== atat-2 (Alpha-tubulin N-acetyltransferase 2), Caenorhabditis elegans ==

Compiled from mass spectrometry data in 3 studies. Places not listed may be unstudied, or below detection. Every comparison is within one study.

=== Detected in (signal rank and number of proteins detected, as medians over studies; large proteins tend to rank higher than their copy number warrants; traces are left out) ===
* L4 larva; rank 3600 of 6000 (1 study)

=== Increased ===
* day 6 vs day 0, wild type, in insoluble protein aggregates from Caenorhabditis elegans: quantified only in wt D6 (n=3)

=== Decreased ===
* added Hsp17 vs no added chaperone, in soluble fraction of lysate from non-synchronized hsp-17 deletion Caenorhabditis elegans heated at 37 °C: 1.7-fold (n=4)